**Dpy19l3, Dpy-19 like C-mannosyltransferase 3 in Rattus norvegicus**

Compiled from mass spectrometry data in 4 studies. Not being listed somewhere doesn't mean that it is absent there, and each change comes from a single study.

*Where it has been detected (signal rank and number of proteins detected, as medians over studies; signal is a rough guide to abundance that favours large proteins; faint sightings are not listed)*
  R28 cells	rank 2400 of 4200 (1 study)
  glomerulus	rank 4000 of 6200 (1 study)
  INS-1E cells	rank 5300 of 10000 (1 study)

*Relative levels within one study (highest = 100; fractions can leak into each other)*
  fractions of INS-1E cells: membranes 100, whole 36, nucleus 28

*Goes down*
  3 days of differentiation vs undifferentiated myoblasts [membrane-enriched fraction of rat L6 myoblast cell line differentiated into myotubes]: 1.6-fold (n=3)
  7-day myotubes vs undifferentiated myoblasts [membrane-enriched fraction of rat L6 myoblast cell line differentiated into myotubes]: 2.3-fold (n=3)

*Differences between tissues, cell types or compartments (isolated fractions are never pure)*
  membrane fraction vs total lysate [Rattus norvegicus INS-1E cells]: 2.3-fold higher (n=3)